## PC 23:0_18:1

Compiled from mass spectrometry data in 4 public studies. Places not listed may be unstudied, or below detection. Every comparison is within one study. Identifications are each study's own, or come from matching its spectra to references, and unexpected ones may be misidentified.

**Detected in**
  basal ganglia (Mus musculus): 2 studies
  medulla (Mus musculus): 2 studies
  midbrain (Mus musculus): 2 studies
  pons (Mus musculus): 2 studies
  thalamus (Mus musculus): 2 studies
  cerebral cortex (Mus musculus): 1 study
  cerebellum (Mus musculus): 1 study
  hippocampus (Mus musculus): 1 study
  hypothalamus (Mus musculus): 1 study
  olfactory bulb (Mus musculus): 1 study
  ear skin (Mus musculus): 1 study
  brain (Mus musculus): 1 study

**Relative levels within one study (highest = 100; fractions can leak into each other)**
  Mus musculus: medulla 100, pons 86, thalamus 52, cerebellum 51, down to olfactory bulb 9

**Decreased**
  ear skin of mice at 10 weeks of age; Spade vs wild type at 10 weeks: 1.6-fold (n=3)

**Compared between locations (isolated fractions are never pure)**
  brain regions of 92-week-old wild-type C57BL/6N mice; cerebellum vs cerebral cortex: 2.8-fold higher (n=16)